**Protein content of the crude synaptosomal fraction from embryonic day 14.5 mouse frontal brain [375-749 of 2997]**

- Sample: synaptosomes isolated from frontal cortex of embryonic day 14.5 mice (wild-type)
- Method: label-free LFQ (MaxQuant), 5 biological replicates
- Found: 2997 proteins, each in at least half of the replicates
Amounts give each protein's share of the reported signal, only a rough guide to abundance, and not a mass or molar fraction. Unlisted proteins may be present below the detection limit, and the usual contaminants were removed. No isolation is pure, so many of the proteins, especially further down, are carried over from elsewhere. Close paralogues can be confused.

Rank	Gene	Protein name	Amount (%)	Seen in
375	Sfxn1	Sideroflexin-1	0.051	5/5
376	Ndufa8	NADH dehydrogenase [ubiquinone] 1 alpha subcomplex subunit 8	0.051	5/5
377	Timm50	Mitochondrial import inner membrane translocase subunit TIM50	0.051	5/5
378	Gpm6b	Neuronal membrane glycoprotein M6-b	0.051	5/5
379	Ube2l3	Ubiquitin-conjugating enzyme E2 L3	0.05	5/5
380	Cycs	Cytochrome c, somatic	0.05	5/5
381	Ndufb4	NADH dehydrogenase [ubiquinone] 1 beta subcomplex subunit 4	0.05	5/5
382	Prdx5	Peroxiredoxin-5, mitochondrial	0.05	5/5
383	Src	Proto-oncogene tyrosine-protein kinase Src	0.05	5/5
384	Dcakd	Dephospho-CoA kinase domain-containing protein	0.049	5/5
385	Ly6h	Lymphocyte antigen 6H	0.049	5/5
386	Ndufs3	NADH dehydrogenase [ubiquinone] iron-sulfur protein 3, mitochondrial	0.049	5/5
387	Crip2	Cysteine-rich protein 2	0.049	5/5
388	Fmnl2	Formin-like protein 2	0.049	5/5
389	Nap1l4	Nucleosome assembly protein 1-like 4	0.049	5/5
390	Ganab	Neutral alpha-glucosidase AB	0.049	5/5
391	Gpi	Glucose-6-phosphate isomerase	0.048	5/5
392	Atp6v1a	V-type proton ATPase catalytic subunit A	0.048	5/5
393	Arpc4	Actin-related protein 2/3 complex subunit 4	0.048	5/5
394	Anp32e	Acidic leucine-rich nuclear phosphoprotein 32 family member E	0.048	5/5
395	Cnbp	CCHC-type zinc finger nucleic acid binding protein	0.048	5/5
396	Ddx1	ATP-dependent RNA helicase DDX1	0.047	5/5
397	Ptbp1	Polypyrimidine tract-binding protein 1	0.047	5/5
398	Ak2	Adenylate kinase 2, mitochondrial	0.047	5/5
399	Ndufa10	NADH dehydrogenase [ubiquinone] 1 alpha subcomplex subunit 10, mitochondrial	0.047	5/5
400	Ftl1	Ferritin light chain 1	0.047	5/5
401	Rab1b	Ras-related protein Rab-1B	0.047	5/5
402	Nipsnap1	Protein NipSnap homolog 1	0.047	5/5
403	Txnl1	Thioredoxin-like protein 1	0.047	5/5
404	Plxnb2	Plexin-B2	0.047	5/5
405	Hnrnph1	Heterogeneous nuclear ribonucleoprotein H	0.047	5/5
406	Nasp	Nuclear autoantigenic sperm protein	0.047	5/5
407	Cat	Catalase	0.046	5/5
408	Vapa	Vesicle-associated membrane protein-associated protein A	0.046	5/5
409	Epb41	Protein 4.1	0.046	5/5
410	Hnrnpf	Heterogeneous nuclear ribonucleoprotein F	0.046	5/5
411	Ddah1	N(G),N(G)-dimethylarginine dimethylaminohydrolase 1	0.046	5/5
412	Slc25a11	Mitochondrial 2-oxoglutarate/malate carrier protein	0.046	5/5
413	Septin9	Septin-9	0.046	5/5
414	Atp5f1d	ATP synthase F(1) complex subunit delta, mitochondrial	0.045	5/5
415	Taldo1	Transaldolase	0.045	5/5
416	Atp1b1	Sodium/potassium-transporting ATPase subunit beta-1	0.045	5/5
417	Mthfd1	C-1-tetrahydrofolate synthase, cytoplasmic	0.045	5/5
418	Psmb1	Proteasome subunit beta type-1	0.045	5/5
419	Dlat	Dihydrolipoyllysine-residue acetyltransferase component of pyruvate dehydrogenase complex, mitochondrial	0.045	5/5
420	Elavl4	ELAV-like protein 4	0.045	5/5
421	Rpn2	Dolichyl-diphosphooligosaccharide--protein glycosyltransferase subunit 2	0.044	5/5
422	Ipo9	Importin-9	0.044	5/5
423	Paics	Bifunctional phosphoribosylaminoimidazole carboxylase/phosphoribosylaminoimidazole succinocarboxamide synthetase	0.044	5/5
424	Scp2	Sterol carrier protein 2	0.044	5/5
425	Psmd4	26S proteasome non-ATPase regulatory subunit 4	0.044	5/5
426	Fh	Fumarate hydratase, mitochondrial	0.044	5/5
427	Cisd1	CDGSH iron-sulfur domain-containing protein 1	0.044	5/5
428	Sod2	Superoxide dismutase [Mn], mitochondrial	0.044	5/5
429	Rtcb	RNA-splicing ligase RtcB homolog	0.044	5/5
430	Uqcrb	Cytochrome b-c1 complex subunit 7	0.044	5/5
431	Gatd3	Glutamine amidotransferase-like class 1 domain-containing protein 3, mitochondrial	0.044	5/5
432	Aifm1	Apoptosis-inducing factor 1, mitochondrial	0.043	5/5
433	Atp2a2	Sarcoplasmic/endoplasmic reticulum calcium ATPase 2	0.043	5/5
434	Eif3b	Eukaryotic translation initiation factor 3 subunit B	0.043	5/5
435	Psmd2	26S proteasome non-ATPase regulatory subunit 2	0.043	5/5
436	Myo1b	Unconventional myosin-Ib	0.043	5/5
437	Pafah1b1	Platelet-activating factor acetylhydrolase IB subunit beta	0.043	5/5
438	Hsdl1	Inactive hydroxysteroid dehydrogenase-like protein 1	0.042	5/5
439	Vapb	Vesicle-associated membrane protein-associated protein B	0.042	5/5
440	Eif2a	Eukaryotic translation initiation factor 2A	0.042	5/5
441	Blmh	Bleomycin hydrolase	0.042	5/5
442	Hadhb	Trifunctional enzyme subunit beta, mitochondrial	0.042	5/5
443	Psma4	Proteasome subunit alpha type-4	0.042	5/5
444	Dnaja1	DnaJ homolog subfamily A member 1	0.042	5/5
445	Stoml2	Stomatin-like protein 2, mitochondrial	0.042	5/5
446	Arpc1a	Actin-related protein 2/3 complex subunit 1A	0.042	5/5
447	Hyou1	Hypoxia up-regulated protein 1	0.042	5/5
448	Tagln3	Transgelin-3	0.041	5/5
449	Bckdha	2-oxoisovalerate dehydrogenase subunit alpha, mitochondrial	0.041	5/5
450	Eif4g1	Eukaryotic translation initiation factor 4 gamma 1	0.041	5/5
451	Trim28	Transcription intermediary factor 1-beta	0.041	5/5
452	Ap2b1	AP-2 complex subunit beta	0.041	5/5
453	Srsf2	Serine/arginine-rich splicing factor 2	0.041	5/5
454	Ezr	Ezrin	0.041	5/5
455	Nsfl1c	NSFL1 cofactor p47	0.041	5/5
456	Psma1	Proteasome subunit alpha type-1	0.041	5/5
457	Kgd4	Alpha-ketoglutarate dehydrogenase component 4	0.041	5/5
458	Nmt1	Glycylpeptide N-tetradecanoyltransferase 1	0.04	5/5
459	U2af2	Splicing factor U2AF 65 kDa subunit	0.04	5/5
460	Vps35	Vacuolar protein sorting-associated protein 35	0.04	5/5
461	Ubqln2	Ubiquilin-2	0.04	5/5
462	Eif1/Eif1b	Eukaryotic translation initiation factor 1	0.04	5/5
463	Prkra	Interferon-inducible double-stranded RNA-dependent protein kinase activator A	0.04	5/5
464	Gcn1	Stalled ribosome sensor GCN1	0.04	5/5
465	Puf60	Poly(U)-binding-splicing factor PUF60	0.04	5/5
466	Cops7b	COP9 signalosome complex subunit 7b	0.04	5/5
467	Rpl35	Large ribosomal subunit protein uL29	0.04	5/5
468	Usp47	Ubiquitin carboxyl-terminal hydrolase 47	0.04	5/5
469	Cbr1	Carbonyl reductase [NADPH] 1	0.04	5/5
470	Slc25a12	Electrogenic aspartate/glutamate antiporter SLC25A12, mitochondrial	0.039	5/5
471	Erp29	Endoplasmic reticulum resident protein 29	0.039	5/5
472	Map1lc3a	Microtubule-associated protein 1 light chain 3 alpha	0.039	5/5
473	Nme2	Nucleoside diphosphate kinase B	0.039	5/5
474	Npc2	NPC intracellular cholesterol transporter 2	0.039	5/5
475	Sf3a2	Splicing factor 3A subunit 2	0.039	5/5
476	Rhob	Rho-related GTP-binding protein RhoB	0.039	5/5
477	Cacybp	Calcyclin-binding protein	0.039	5/5
478	Lap3	Cytosol aminopeptidase	0.039	5/5
479	Armc10	Armadillo repeat-containing protein 10	0.039	5/5
480	Clic1	Chloride intracellular channel protein 1	0.039	5/5
481	Snrpd3	Small nuclear ribonucleoprotein Sm D3	0.039	5/5
482	Scarb2	Lysosome membrane protein 2	0.039	5/5
483	Cntn2	Contactin-2	0.039	5/5
484	Gstp1/Gstp2	Glutathione S-transferase P 1	0.039	5/5
485	Eif3a	Eukaryotic translation initiation factor 3 subunit A	0.039	5/5
486	Cad	Multifunctional protein CAD	0.039	5/5
487	Elavl3	ELAV-like protein 3	0.038	5/5
488	Eif3e	Eukaryotic translation initiation factor 3 subunit E	0.038	5/5
489	Ppp1cb	Serine/threonine-protein phosphatase PP1-beta catalytic subunit	0.038	5/5
490	Etfb	Electron transfer flavoprotein subunit beta	0.038	5/5
491	Prkcsh	Glucosidase 2 subunit beta	0.038	5/5
492	Glrx3	Glutaredoxin-3	0.038	5/5
493	Cyb5b	Cytochrome b5 type B	0.037	5/5
494	Ndufv1	NADH dehydrogenase [ubiquinone] flavoprotein 1, mitochondrial	0.037	5/5
495	Eif4a2	Eukaryotic initiation factor 4A-II	0.037	5/5
496	Gpc2	Glypican-2	0.037	5/5
497	Cfl2	Cofilin-2	0.037	5/5
498	Ddx17	Probable ATP-dependent RNA helicase DDX17	0.037	5/5
499	Ddost	Dolichyl-diphosphooligosaccharide--protein glycosyltransferase 48 kDa subunit	0.037	5/5
500	Eif3i	Eukaryotic translation initiation factor 3 subunit I	0.037	5/5
501	Rab5c	Ras-related protein Rab-5C	0.037	5/5
502	Vps26b	Vacuolar protein sorting-associated protein 26B	0.037	5/5
503	Nt5dc2	5'-nucleotidase domain containing 2	0.037	5/5
504	Hsd17b12	Very-long-chain 3-oxoacyl-CoA reductase	0.037	5/5
505	Sub1	Activated RNA polymerase II transcriptional coactivator p15	0.037	5/5
506	Calu	Calumenin	0.037	5/5
507	Eif3g	Eukaryotic translation initiation factor 3 subunit G	0.037	5/5
508	Ckap4	Cytoskeleton-associated protein 4	0.036	5/5
509	Fubp1	Far upstream element-binding protein 1	0.036	5/5
510	Igf2bp2	Insulin-like growth factor 2 mRNA-binding protein 2	0.036	5/5
511	Map2	Microtubule-associated protein 2	0.036	5/5
512	Actr2	Actin-related protein 2	0.036	5/5
513	Ndufs2	NADH dehydrogenase [ubiquinone] iron-sulfur protein 2, mitochondrial	0.036	5/5
514	Tardbp	TAR DNA-binding protein 43	0.036	5/5
515	Lsm14b	Protein LSM14 homolog B	0.036	5/5
516	Dhx15	ATP-dependent RNA helicase DHX15	0.036	5/5
517	Nudc	Nuclear migration protein nudC	0.036	5/5
518	Marchf5	E3 ubiquitin-protein ligase MARCHF5	0.036	5/5
519	Srsf1	Serine/arginine-rich splicing factor 1	0.036	5/5
520	Pafah1b2	Platelet-activating factor acetylhydrolase IB subunit alpha2	0.036	5/5
521	Arpc5	Actin-related protein 2/3 complex subunit 5	0.036	5/5
522	Psmb2	Proteasome subunit beta type-2	0.036	5/5
523	Tmed9	Transmembrane emp24 domain-containing protein 9	0.036	5/5
524	Psmb3	Proteasome subunit beta type-3	0.036	5/5
525	Atat1	Alpha-tubulin N-acetyltransferase 1	0.035	5/5
526	Snrpd1	Small nuclear ribonucleoprotein Sm D1	0.035	5/5
527	Stx1b	Syntaxin-1B	0.035	5/5
528	Pck2	Phosphoenolpyruvate carboxykinase [GTP], mitochondrial	0.035	5/5
529	Ndufa9	NADH dehydrogenase [ubiquinone] 1 alpha subcomplex subunit 9, mitochondrial	0.035	5/5
530	Aldh18a1	Delta-1-pyrroline-5-carboxylate synthase	0.035	5/5
531	Ubap2	Ubiquitin-associated protein 2	0.035	5/5
532	Scamp1	Secretory carrier-associated membrane protein 1	0.035	5/5
533	Palm	Paralemmin-1	0.035	5/5
534	Ndufs4	NADH dehydrogenase [ubiquinone] iron-sulfur protein 4, mitochondrial	0.035	5/5
535	Pgd	6-phosphogluconate dehydrogenase, decarboxylating	0.035	5/5
536	Ctsd	Cathepsin D	0.035	5/5
537	Ckap5	Cytoskeleton-associated protein 5	0.035	5/5
538	Dlst	Dihydrolipoyllysine-residue succinyltransferase component of 2-oxoglutarate dehydrogenase complex, mitochondrial	0.035	5/5
539	Eprs1	Bifunctional glutamate/proline--tRNA ligase	0.034	5/5
540	Manf	Mesencephalic astrocyte-derived neurotrophic factor	0.034	5/5
541	Ube2v1	Ubiquitin-conjugating enzyme E2 variant 1	0.034	5/5
542	Pafah1b3	Platelet-activating factor acetylhydrolase IB subunit alpha1	0.034	5/5
543	Fxr1	RNA-binding protein FXR1	0.034	5/5
544	Usp10	Ubiquitin carboxyl-terminal hydrolase 10	0.034	5/5
545	Atad1	Outer mitochondrial transmembrane helix translocase	0.034	5/5
546	Gprin1	G protein-regulated inducer of neurite outgrowth 1	0.034	5/5
547	Agk	Acylglycerol kinase, mitochondrial	0.033	5/5
548	Prrc2c	Protein PRRC2C	0.033	5/5
549	Mtx2	Metaxin-2	0.033	5/5
550	Gpd2	Glycerol-3-phosphate dehydrogenase, mitochondrial	0.033	5/5
551	Sptbn1	Spectrin beta chain, non-erythrocytic 1	0.033	5/5
552	Psma2	Proteasome subunit alpha type-2	0.033	5/5
553	Hnrnpl	Heterogeneous nuclear ribonucleoprotein L	0.033	5/5
554	Idh3b	Isocitrate dehydrogenase	0.033	5/5
555	Acaa2	3-ketoacyl-CoA thiolase, mitochondrial	0.033	5/5
556	Abce1	ATP-binding cassette sub-family E member 1	0.033	5/5
557	Tmx1	Thioredoxin-related transmembrane protein 1	0.033	5/5
558	Fxr2	RNA-binding protein FXR2	0.033	5/5
559	Mtch1	Mitochondrial carrier homolog 1	0.033	5/5
560	Mex3a	Mex3 RNA binding family member A	0.033	5/5
561	Eif3h	Eukaryotic translation initiation factor 3 subunit H	0.032	5/5
562	Atxn10	Ataxin-10	0.032	5/5
563	Acaa1a/Acaa1b	3-ketoacyl-CoA thiolase A, peroxisomal	0.032	5/5
564	Elavl1	ELAV-like protein 1	0.032	5/5
565	Msi1	RNA-binding protein Musashi homolog 1	0.032	5/5
566	Rbp1	Retinol-binding protein 1	0.032	5/5
567	Fkbp8	Peptidyl-prolyl cis-trans isomerase FKBP8	0.032	5/5
568	Ppp3ca	Protein phosphatase 3 catalytic subunit alpha	0.032	5/5
569	Ndufa2	NADH dehydrogenase [ubiquinone] 1 alpha subcomplex subunit 2	0.032	5/5
570	Eif4e	Eukaryotic translation initiation factor 4E	0.032	5/5
571	Hsph1	Heat shock protein 105 kDa	0.032	5/5
572	Kars1	Lysine--tRNA ligase	0.032	5/5
573	Lonp1	Lon protease homolog, mitochondrial	0.032	5/5
574	Rer1	Protein RER1	0.032	5/5
575	Rdx	Radixin	0.032	5/5
576	Strap	Serine-threonine kinase receptor-associated protein	0.032	5/5
577	Eif2s2	Eukaryotic translation initiation factor 2 subunit 2	0.032	5/5
578	Ppa1	Inorganic pyrophosphatase	0.032	5/5
579	Ndufs7	NADH dehydrogenase [ubiquinone] iron-sulfur protein 7, mitochondrial	0.032	5/5
580	Glg1	Golgi apparatus protein 1	0.032	5/5
581	Sars1	Serine--tRNA ligase, cytoplasmic	0.031	5/5
582	Rcc2	Protein RCC2	0.031	5/5
583	Tecr	Very-long-chain enoyl-CoA reductase	0.031	5/5
584	Eif3c	Eukaryotic translation initiation factor 3 subunit C	0.031	5/5
585	Lrpprc	Leucine-rich PPR motif-containing protein, mitochondrial	0.031	5/5
586	Msi2	RNA-binding protein Musashi homolog 2	0.031	5/5
587	Gna11	Guanine nucleotide-binding protein subunit alpha-11	0.031	5/5
588	Uqcrq	Cytochrome b-c1 complex subunit 8	0.031	5/5
589	Edc4	Enhancer of mRNA-decapping protein 4	0.031	5/5
590	Sgpl1	Sphingosine-1-phosphate lyase 1	0.031	5/5
591	Ap2m1	AP-2 complex subunit mu	0.031	5/5
592	Flnb	Filamin-B	0.031	5/5
593	Tcea1	Transcription elongation factor A protein 1	0.031	5/5
594	Esd	S-formylglutathione hydrolase	0.031	5/5
595	Prpf19	Pre-mRNA-processing factor 19	0.031	5/5
596	Mest	Mesoderm-specific transcript protein	0.031	5/5
597	Atp1a3	Sodium/potassium-transporting ATPase subunit alpha-3	0.031	5/5
598	Ssb	Lupus La protein homolog	0.031	5/5
599	Nipsnap2	Protein NipSnap homolog 2	0.031	5/5
600	Rab18	Ras-related protein Rab-18	0.03	5/5
601	Itgb6	Integrin beta-6	0.03	5/5
602	Ndufa11	NADH dehydrogenase [ubiquinone] 1 alpha subcomplex subunit 11	0.03	5/5
603	Farsb	Phenylalanine--tRNA ligase beta subunit	0.03	5/5
604	Ndufs5	NADH dehydrogenase [ubiquinone] iron-sulfur protein 5	0.03	5/5
605	Gdpd1	Lysophospholipase D GDPD1	0.03	5/5
606	Eif4a3	Eukaryotic initiation factor 4A-III	0.03	5/5
607	Dpysl4	Dihydropyrimidinase-related protein 4	0.03	5/5
608	Ndufb10	NADH dehydrogenase [ubiquinone] 1 beta subcomplex subunit 10	0.03	5/5
609	Mif	Macrophage migration inhibitory factor	0.03	5/5
610	Psmc4	26S proteasome regulatory subunit 6B	0.03	5/5
611	Ptk7	Inactive tyrosine-protein kinase 7	0.03	5/5
612	Psmc1	26S proteasome regulatory subunit 4	0.03	5/5
613	Cbx3	Chromobox protein homolog 3	0.03	5/5
614	Rab35	Ras-related protein Rab-35	0.03	5/5
615	Atp5mk	ATP synthase F(0) complex subunit k, mitochondrial	0.03	5/5
616	Aldh5a1	Succinate-semialdehyde dehydrogenase, mitochondrial	0.03	5/5
617	Khsrp	Far upstream element-binding protein 2	0.03	5/5
618	Txnrd1	Thioredoxin reductase 1, cytoplasmic	0.029	5/5
619	Lamtor3	Ragulator complex protein LAMTOR3	0.029	5/5
620	Nes	Nestin	0.029	5/5
621	Chchd3	MICOS complex subunit Mic19	0.029	5/5
622	Sucla2	Succinate--CoA ligase [ADP-forming] subunit beta, mitochondrial	0.029	5/5
623	Nsf	Vesicle-fusing ATPase	0.029	5/5
624	Hbb-bh1	Hemoglobin subunit beta-H1	0.029	5/5
625	Psmd1	26S proteasome non-ATPase regulatory subunit 1	0.029	5/5
626	Dynlt1	Dynein light chain Tctex-type 1	0.029	5/5
627	Ndufa13	NADH dehydrogenase [ubiquinone] 1 alpha subcomplex subunit 13	0.029	5/5
628	Ptpn23	Tyrosine-protein phosphatase non-receptor type 23	0.029	5/5
629	Ptrh2	Peptidyl-tRNA hydrolase 2, mitochondrial	0.029	5/5
630	Psmc6	26S proteasome regulatory subunit 10B	0.029	5/5
631	Ppp2ca	Serine/threonine-protein phosphatase 2A catalytic subunit alpha isoform	0.029	5/5
632	Eif3d	Eukaryotic translation initiation factor 3 subunit D	0.029	5/5
633	Acad9	Complex I assembly factor ACAD9, mitochondrial	0.029	5/5
634	Tnik	Traf2 and NCK-interacting protein kinase	0.029	5/5
635	Ctnnd1	Catenin delta-1	0.029	5/5
636	Bsg	Basigin	0.029	5/5
637	Ddx39b	Spliceosome RNA helicase Ddx39b	0.029	5/5
638	Acot7	Cytosolic acyl coenzyme A thioester hydrolase	0.029	5/5
639	Stau1	Double-stranded RNA-binding protein Staufen homolog 1	0.029	5/5
640	Wdr1	WD repeat-containing protein 1	0.029	5/5
641	Npepps	Puromycin-sensitive aminopeptidase	0.029	5/5
642	Cdc42	Cell division control protein 42 homolog	0.029	5/5
643	Vat1	Synaptic vesicle membrane protein VAT-1 homolog	0.028	5/5
644	Eif2s3x	Eukaryotic translation initiation factor 2 subunit 3, X-linked	0.028	5/5
645	Ufm1	Ubiquitin-fold modifier 1	0.028	5/5
646	Erlin2	Erlin-2	0.028	5/5
647	Ctsb	Cathepsin B	0.028	5/5
648	Alg2	Alpha-1,3/1,6-mannosyltransferase ALG2	0.028	5/5
649	Glod4	Glyoxalase domain-containing protein 4	0.028	5/5
650	Tmem165	Putative divalent cation/proton antiporter TMEM165	0.028	5/5
651	Matr3	Matrin-3	0.028	5/5
652	Plxna2	Plexin-A2	0.028	5/5
653	Dnaja2	DnaJ homolog subfamily A member 2	0.028	5/5
654	Tomm70	Mitochondrial import receptor subunit TOM70	0.027	5/5
655	Tmed7	Transmembrane emp24 domain-containing protein 7	0.027	5/5
656	Pgrmc1	Membrane-associated progesterone receptor component 1	0.027	5/5
657	Capza2	F-actin-capping protein subunit alpha-2	0.027	5/5
658	Psmd11	26S proteasome non-ATPase regulatory subunit 11	0.027	5/5
659	Pycr2	Pyrroline-5-carboxylate reductase 2	0.027	5/5
660	Txndc5	Thioredoxin domain-containing protein 5	0.027	5/5
661	Atp1b3	Sodium/potassium-transporting ATPase subunit beta-3	0.027	5/5
662	Dync1i2	Cytoplasmic dynein 1 intermediate chain 2	0.027	5/5
663	Ahnak	AHNAK nucleoprotein	0.027	5/5
664	Aimp1	Aminoacyl tRNA synthase complex-interacting multifunctional protein 1	0.027	5/5
665	Psmb7	Proteasome subunit beta type-7	0.027	5/5
666	Dctn2	Dynactin subunit 2	0.027	5/5
667	Chchd6	MICOS complex subunit Mic25	0.027	5/5
668	Rrm1	Ribonucleoside-diphosphate reductase large subunit	0.027	5/5
669	Psmb4	Proteasome subunit beta type-4	0.027	5/5
670	Rab10	Ras-related protein Rab-10	0.027	5/5
671	Dut	Deoxyuridine 5'-triphosphate nucleotidohydrolase	0.027	5/5
672	Psmd3	26S proteasome non-ATPase regulatory subunit 3	0.027	5/5
673	Cpsf6	Cleavage and polyadenylation specificity factor subunit 6	0.027	5/5
674	Sar1a	Small COPII coat GTPase SAR1A	0.027	5/5
675	Hmgb3	High mobility group protein B3	0.027	5/5
676	Cnpy2	Protein canopy homolog 2	0.026	5/5
677	Lrp1	Prolow-density lipoprotein receptor-related protein 1	0.026	5/5
678	Ppp1cc	Serine/threonine-protein phosphatase PP1-gamma catalytic subunit	0.026	4/5
679	Cdc37	Hsp90 co-chaperone Cdc37	0.026	5/5
680	Capza1	F-actin-capping protein subunit alpha-1	0.026	5/5
681	Etf1	Eukaryotic peptide chain release factor subunit 1	0.026	5/5
682	Scrib	Protein scribble homolog	0.026	5/5
683	Hacd3	Very-long-chain (3R)-3-hydroxyacyl-CoA dehydratase 3	0.026	5/5
684	Ppid	Peptidyl-prolyl cis-trans isomerase D	0.026	5/5
685	Kif5c	Kinesin heavy chain isoform 5C	0.026	5/5
686	Eif1ax/Eif1a	Eukaryotic translation initiation factor 1A, X-chromosomal	0.026	5/5
687	Prmt1	Protein arginine N-methyltransferase 1	0.026	5/5
688	Cotl1	Coactosin-like protein	0.026	5/5
689	Lasp1	LIM and SH3 domain protein 1	0.026	5/5
690	Wdr77	Methylosome protein WDR77	0.026	5/5
691	Cfdp1	Craniofacial development protein 1	0.026	5/5
692	Rpl37a	Large ribosomal subunit protein eL43	0.026	4/5
693	Eif3l	Eukaryotic translation initiation factor 3 subunit L	0.026	5/5
694	Zc3h15	Zinc finger CCCH domain-containing protein 15	0.026	5/5
695	Abcf2	ATP-binding cassette sub-family F member 2	0.026	5/5
696	Tomm40	Mitochondrial import receptor subunit TOM40 homolog	0.026	5/5
697	Chmp4b	Charged multivesicular body protein 4b	0.026	5/5
698	Arf3/Arf1	ADP-ribosylation factor 3	0.026	4/5
699	Cpne3	Copine-3	0.026	5/5
700	Akr1b1	Aldo-keto reductase family 1 member B1	0.026	5/5
701	Alcam	CD166 antigen	0.026	5/5
702	Tpp2	Tripeptidyl-peptidase 2	0.025	5/5
703	Ddt	D-dopachrome decarboxylase	0.025	5/5
704	Bzw2	eIF5-mimic protein 1	0.025	5/5
705	Agfg1	Arf-GAP domain and FG repeat-containing protein 1	0.025	5/5
706	Psmd14	26S proteasome non-ATPase regulatory subunit 14	0.025	5/5
707	Jpt1	Jupiter microtubule associated homolog 1	0.025	5/5
708	Mpst	3-mercaptopyruvate sulfurtransferase	0.025	5/5
709	Hmgcs1	Hydroxymethylglutaryl-CoA synthase, cytoplasmic	0.025	5/5
710	Prrc2a	Protein PRRC2A	0.025	5/5
711	Ap1b1	AP-1 complex subunit beta-1	0.025	5/5
712	Idh3g	Isocitrate dehydrogenase [NAD] subunit gamma 1, mitochondrial	0.025	5/5
713	Otub1	Ubiquitin thioesterase OTUB1	0.025	5/5
714	Dnajc5	DnaJ homolog subfamily C member 5	0.025	5/5
715	Armh3	Armadillo-like helical domain-containing protein 3	0.025	4/5
716	Pabpc4	Polyadenylate-binding protein	0.025	5/5
717	Fam98b	Protein FAM98B	0.025	5/5
718	Islr2	Immunoglobulin superfamily containing leucine-rich repeat protein 2	0.025	5/5
719	U2af1/U2af1l4	Splicing factor U2AF 35 kDa subunit	0.025	5/5
720	Gspt1	Eukaryotic peptide chain release factor GTP-binding subunit ERF3A	0.025	5/5
721	Copa	Coatomer subunit alpha	0.025	5/5
722	Csde1	Cold shock domain-containing protein E1	0.025	5/5
723	Psmd6	26S proteasome non-ATPase regulatory subunit 6	0.025	5/5
724	Cntfr	Ciliary neurotrophic factor receptor subunit alpha	0.025	5/5
725	Dhx9	ATP-dependent RNA helicase A	0.024	5/5
726	Atad3a	ATPase family AAA domain-containing protein 3A	0.024	5/5
727	Eif3f	Eukaryotic translation initiation factor 3 subunit F	0.024	5/5
728	Ccdc6	Coiled-coil domain-containing protein 6	0.024	5/5
729	Pygb	Glycogen phosphorylase, brain form	0.024	5/5
730	Prkar2b	cAMP-dependent protein kinase type II-beta regulatory subunit	0.024	5/5
731	Pdap1	28 kDa heat- and acid-stable phosphoprotein	0.024	5/5
732	Tmed10	Transmembrane emp24 domain-containing protein 10	0.024	5/5
733	Ruvbl1	RuvB-like 1	0.024	5/5
734	Dcc	Netrin receptor DCC	0.024	5/5
735	Pcnp	PEST proteolytic signal-containing nuclear protein	0.024	5/5
736	Vdac2	Non-selective voltage-gated ion channel VDAC2	0.024	5/5
737	Atp6v1h	V-type proton ATPase subunit H	0.024	5/5
738	Sec23a	Protein transport protein Sec23A	0.024	5/5
739	Ap2a2	AP-2 complex subunit alpha-2	0.024	5/5
740	Ahsa1	Activator of 90 kDa heat shock protein ATPase homolog 1	0.024	5/5
741	Csnk2a1	Casein kinase II subunit alpha	0.024	5/5
742	Hbz	Hemoglobin subunit zeta	0.024	5/5
743	Dock7	Dedicator of cytokinesis protein 7	0.024	5/5
744	Psmc2	26S proteasome regulatory subunit 7	0.024	5/5
745	Vti1b	Vesicle transport through interaction with t-SNAREs homolog 1B	0.024	5/5
746	Erp44	Endoplasmic reticulum resident protein 44	0.023	5/5
747	Rcn2	Reticulocalbin-2	0.023	5/5
748	Map1lc3b	Microtubule-associated protein 1 light chain 3 beta	0.023	5/5
749	Bax	Apoptosis regulator BAX	0.023	5/5